cbrA – histidine kinase in Pseudomonas aeruginosa

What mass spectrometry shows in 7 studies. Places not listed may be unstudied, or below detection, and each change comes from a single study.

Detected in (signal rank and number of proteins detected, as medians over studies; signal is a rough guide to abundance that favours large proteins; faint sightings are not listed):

- cultured cells (Pseudomonas aeruginosa with Pseudomonas phage WCHPA-P1) | no. 1600 of 3400 (1 study)
- cultured cells | no. 1800 of 3500 (6 studies, 1100 to 2800)
- cultured cells (Pseudomonas aeruginosa with Pseudomonas phage phiKZ) | no. 1800 of 3300 (1 study)

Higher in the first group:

- Pseudomonas aeruginosa clinical isolate LESB58 grown in cation-adjusted Mueller-Hinton broth; carbenicillin (4 h) vs untreated 4 h control: 1.9x (n=4)